MGAL_10B068583 (Vitellogenin domain-containing protein) in Mytilus galloprovincialis

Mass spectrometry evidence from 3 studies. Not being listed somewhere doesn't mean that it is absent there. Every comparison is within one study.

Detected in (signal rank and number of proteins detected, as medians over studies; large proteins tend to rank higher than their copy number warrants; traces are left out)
* oocytes	no. 6 of 2700 (1 study)
* hemocytes	no. 260 of 1100 (1 study)
* gill	no. 550 of 3600 (1 study)